Pandanus amaryllifolius leaf proteins after drought and rewatering compared with well-watered plants

Potted pandan plants (Pandanus amaryllifolius) had water withheld for seven days and were then watered again for seven days. Their leaves were compared with those of plants watered daily throughout. Seven days was chosen because plants left dry for ten days did not recover after rewatering. Proteins were identified by matching to sequences from other green plants, so each name refers to the closest known homolog.

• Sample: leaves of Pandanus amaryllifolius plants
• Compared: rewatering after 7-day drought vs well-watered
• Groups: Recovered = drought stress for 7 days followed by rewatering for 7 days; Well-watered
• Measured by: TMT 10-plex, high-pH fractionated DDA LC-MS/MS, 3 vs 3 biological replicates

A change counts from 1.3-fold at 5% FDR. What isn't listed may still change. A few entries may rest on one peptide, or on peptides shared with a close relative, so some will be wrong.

Of 1410 proteins tested, none was higher and 1 lower in “Recovered” than in “Well-watered”.

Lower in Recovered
Zerumbone synthase (ZSD1): 1.8-fold.

Few proteins pass this strict test after recovery; one that is lower is a short-chain dehydrogenase/reductase. It matched zerumbone synthase, a ginger enzyme of terpenoid metabolism, so the Pandanus protein is likely a related reductase whose true substrate is unknown.